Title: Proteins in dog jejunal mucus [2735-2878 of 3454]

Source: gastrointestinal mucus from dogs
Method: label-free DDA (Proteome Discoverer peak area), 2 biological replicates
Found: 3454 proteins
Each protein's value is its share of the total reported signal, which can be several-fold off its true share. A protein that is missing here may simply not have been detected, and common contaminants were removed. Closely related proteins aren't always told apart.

Rank	Gene	Description	Abundance (ppm)
2735	ARL2	Uncharacterized protein	6.2
2736	SELENOO	Selenoprotein O	6.2
2737	JMJD6	Jumonji domain containing 6, arginine demethylase and lysine hydroxylase	6.1
2738	NDRG3	NDRG family member 3	6.1
2739	PRKCI	Protein kinase C	6.1
2740	DMAC2L	Distal membrane arm assembly complex 2 like	6.1
2741	SH3GLB1	SH3 domain containing GRB2 like, endophilin B1	6.1
2742	ZFPL1	Zinc finger protein like 1	6.1
2743	J9NSH6	Sulfotransferase	6.1
2744	AGO1	Argonaute RISC component 1	6.1
2745	ARFGEF1	ADP ribosylation factor guanine nucleotide exchange factor 1	6.1
2746	ENPP4	Ectonucleotide pyrophosphatase/phosphodiesterase 4	6.1
2747	SYNPO	Synaptopodin	6.1
2748	ZZEF1	Zinc finger ZZ-type and EF-hand domain containing 1	6
2749	FRYL	FRY like transcription coactivator	6
2750	SERPINB10	Serpin family B member 10	6
2751	TRAPPC8	Trafficking protein particle complex 8	6
2752	NAA25	N(alpha)-acetyltransferase 25, NatB auxiliary subunit	5.9
2753	RRAGC	Ras related GTP binding C	5.9
2754	GCC2	GRIP and coiled-coil domain containing 2	5.9
2755	TUBG1	Tubulin gamma chain	5.9
2756	CMBL	Carboxymethylenebutenolidase homolog	5.9
2757	BAG1	BCL2 associated athanogene 1	5.9
2758	CPD	Carboxypeptidase D	5.9
2759	FAM151A	Family with sequence similarity 151 member A	5.9
2760	SLMAP	Sarcolemma associated protein	5.9
2761	DNAJC7	DnaJ heat shock protein family (Hsp40) member C7	5.9
2762	MOCOS	Molybdenum cofactor sulfurase	5.9
2763	ELOB	Elongin B	5.9
2764	ASPSCR1	ASPSCR1 tether for SLC2A4, UBX domain containing	5.8
2765	H9GW50	AA_permease_C domain-containing protein	5.8
2766	VPS51	VPS51 subunit of GARP complex	5.8
2767	BCL2L14	BCL2 like 14	5.8
2768	DYNLT1	Dynein light chain Tctex-type 1	5.8
2769	MTX2	Metaxin 2	5.8
2770	BIN1	Bridging integrator 1	5.8
2771	NRBP1	Nuclear receptor binding protein 1	5.7
2772	MC5R	mRNA cap guanine-N7 methyltransferase	5.7
2773	ACP2	Acid phosphatase 2, lysosomal	5.7
2774	OSBPL11	Oxysterol-binding protein	5.7
2775	SIGIRR	Single Ig and TIR domain containing	5.7
2776	FERMT1	Fermitin family member 1	5.7
2777	WARS2	Tryptophanyl tRNA synthetase 2, mitochondrial	5.7
2778	DENND4C	DENN domain containing 4C	5.7
2779	BCO2	Beta-carotene oxygenase 2	5.7
2780	NAP1L1	Nucleosome assembly protein 1 like 1	5.7
2781	CLPP	ATP-dependent Clp protease proteolytic subunit	5.7
2782	RABGGTA	Rab geranylgeranyltransferase subunit alpha	5.7
2783	NMRAL1	NmrA like redox sensor 1	5.7
2784	PTPN12	Tyrosine-protein phosphatase non-receptor type 12	5.7
2785	RTN4IP1	Reticulon 4 interacting protein 1	5.7
2786	RAB11FIP3	RAB11 family interacting protein 3	5.7
2787	RPS21	40S ribosomal protein S21	5.7
2788	YARS2	Tyrosine--tRNA ligase	5.7
2789	AGT	Angiotensinogen	5.6
2790	GLTPD2	Glycolipid transfer protein domain containing 2	5.6
2791	CDKN2AIP	CDKN2A interacting protein	5.6
2792	TMIGD1	Transmembrane and immunoglobulin domain containing 1	5.6
2793	ARRB2	Arrestin beta 2	5.6
2794	MACROD1	Mono-ADP ribosylhydrolase 1	5.6
2795	ABR	ABR activator of RhoGEF and GTPase	5.6
2796	PDIA5	Protein disulfide isomerase family A member 5	5.6
2797	PROS1	Protein S	5.6
2798	SNRPG	Small nuclear ribonucleoprotein G	5.6
2799	PTPRF	Protein tyrosine phosphatase receptor type F	5.6
2800	ACADL	Acyl-CoA dehydrogenase long chain	5.5
2801	PNN	Pinin	5.5
2802	STX3	Syntaxin 3	5.5
2803	LUC7L2	Uncharacterized protein	5.5
2804	SRPK1	SRSF protein kinase 1	5.5
2805	PC	Pyruvate carboxylase	5.5
2806	ANKRD44	Ankyrin repeat domain 44	5.5
2807	ASAP2	ArfGAP with SH3 domain, ankyrin repeat and PH domain 2	5.5
2808	HDHD2	Haloacid dehalogenase like hydrolase domain containing 2	5.5
2809	SNF8	Vacuolar-sorting protein SNF8	5.4
2810	MRPS17	Uncharacterized protein	5.4
2811	RNF20	E3 ubiquitin protein ligase	5.4
2812	GUCA1B	Guanylate cyclase activator 1B	5.4
2813	COG3	Component of oligomeric golgi complex 3	5.4
2814	CRBN	Cereblon	5.4
2815	RAB3GAP2	RAB3 GTPase activating non-catalytic protein subunit 2	5.3
2816	DPF2	Double PHD fingers 2	5.3
2817	TMEM87A	Transmembrane protein 87A	5.3
2818	INPP5B	Inositol polyphosphate-5-phosphatase B	5.3
2819	PARP3		5.3
2820	RBP4	Retinol binding protein 4	5.2
2821	ATP2B2	Calcium-transporting ATPase	5.2
2822	J9PB83	FABP domain-containing protein	5.2
2823	EXOC7	Exocyst complex component 7	5.2
2824	PDE6D	Retinal rod rhodopsin-sensitive cGMP 3',5'-cyclic phosphodiesterase subunit delta	5.2
2825	STRBP	Spermatid perinuclear RNA binding protein	5.2
2826	ANKRD28	Ankyrin repeat domain 28	5.2
2827	QRICH1	Glutamine rich 1	5.2
2828	CPSF2	Cleavage and polyadenylation specificity factor subunit 2	5.2
2829	DYNC1LI2	Dynein light intermediate chain	5.2
2830	MRPS18B	Mitochondrial ribosomal protein S18B	5.2
2831	WASL	WASP like actin nucleation promoting factor	5.2
2832	SNX5	Sorting nexin 5	5.2
2833	FUT8	Alpha-(1,6)-fucosyltransferase	5.2
2834	VPS36	Vacuolar protein sorting 36 homolog	5.2
2835	STARD5	StAR related lipid transfer domain containing 5	5.2
2836	A0A5F4DGU4	Uncharacterized protein	5.2
2837	RPE	Ribulose-phosphate 3-epimerase	5.1
2838	PSTPIP2	Proline-serine-threonine phosphatase interacting protein 2	5.1
2839	SOS1	SOS Ras/Rac guanine nucleotide exchange factor 1	5.1
2840	TDRD7	Tudor domain-containing protein 7	5.1
2841	SDF2	Stromal cell derived factor 2	5.1
2842	PYCR3	Pyrroline-5-carboxylate reductase	5.1
2843	FAM126A	Family with sequence similarity 126 member A	5
2844	OASL	2'-5' oligoadenylate synthetase-like 1	5
2845	SIN3A	SIN3 transcription regulator family member A	5
2846	IGF1R	Tyrosine-protein kinase receptor	5
2847	SCFD2	Sec1 family domain containing 2	5
2848	PIGU	Phosphatidylinositol glycan anchor biosynthesis class U	5
2849	ZFR	Zinc finger RNA binding protein	5
2850	LRG1	Leucine rich alpha-2-glycoprotein 1	5
2851	ETNK1	Ethanolamine kinase 1	5
2852	PTPN23	Protein tyrosine phosphatase non-receptor type 23	5
2853	METAP1	Methionine aminopeptidase	5
2854	WDR77	WD repeat domain 77	5
2855	PLB1	Phospholipase B1	5
2856	BABAM2	BRISC and BRCA1 A complex member 2	5
2857	WASHC5	WASH complex subunit 5	5
2858	CAPN7	Calpain 7	4.9
2859	COQ8A	Coenzyme Q8A	4.9
2860	KDSR	3-ketodihydrosphingosine reductase	4.9
2861	ERGIC1	Endoplasmic reticulum-golgi intermediate compartment 1	4.9
2862	AIF1	Allograft inflammatory factor 1	4.9
2863	UBLCP1	Ubiquitin like domain containing CTD phosphatase 1	4.9
2864	CCNY	Cyclin Y	4.9
2865	EXOSC7	Exosome component 7	4.9
2866	PPIL4	Peptidyl-prolyl cis-trans isomerase	4.9
2867	XRCC5	X-ray repair cross complementing 5	4.8
2868	SUPV3L1	Suv3 like RNA helicase	4.8
2869	ITIH4	Inter-alpha-trypsin inhibitor heavy chain 4	4.8
2870	PSMG2	Proteasome assembly chaperone 2	4.8
2871	A0A5F4CWD2	Uncharacterized protein	4.8
2872	UMPS	Uridine monophosphate synthetase	4.8
2873	SEMA4B	Semaphorin 4B	4.8
2874	NAE1	NEDD8-activating enzyme E1 regulatory subunit	4.8
2875	MAP4K4	Mitogen-activated protein kinase kinase kinase kinase 4	4.8
2876	EPS15L1	Epidermal growth factor receptor pathway substrate 15 like 1	4.8
2877	STX18	Syntaxin 18	4.8
2878	MRPL16	Ribosomal_L16 domain-containing protein	4.8